**Neuroguidin (NGDN) in Chlorocebus sabaeus**

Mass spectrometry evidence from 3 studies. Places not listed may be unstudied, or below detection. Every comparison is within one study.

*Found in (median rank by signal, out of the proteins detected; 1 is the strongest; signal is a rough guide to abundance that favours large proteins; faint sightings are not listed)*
COS-7 cells [#4100 of 7900 (1 study)]
Vero E6 cells (Chlorocebus sabaeus with Severe acute respiratory syndrome coronavirus 2) [#3600 of 5300 (2 studies, 3000 to 4200)]
Vero E6 cells [#4200 of 6100 (1 study)]